## Membrane-associated protein VIPP1, chloroplastic (VIPP1), Oryza sativa

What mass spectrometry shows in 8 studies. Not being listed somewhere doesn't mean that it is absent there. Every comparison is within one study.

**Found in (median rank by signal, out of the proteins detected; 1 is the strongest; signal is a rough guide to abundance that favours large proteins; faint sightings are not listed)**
- leaf [no. 400 of 3800 (4 studies, 150 to 520)]
- seedling [no. 760 of 4200 (1 study)]
- seed [no. 1200 of 6000 (1 study)]
- shoot [no. 1300 of 4300 (1 study)]
- shoot (Oryza sativa with Rhizoctonia solani) [no. 1300 of 4300 (1 study)]

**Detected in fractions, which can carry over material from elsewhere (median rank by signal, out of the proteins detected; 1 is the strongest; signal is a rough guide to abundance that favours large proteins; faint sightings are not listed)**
- leaf, plasma membrane [no. 540 of 2000 (1 study)]

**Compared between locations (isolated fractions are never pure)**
- seed vs leaf — Oryza sativa — 11x higher (n=3)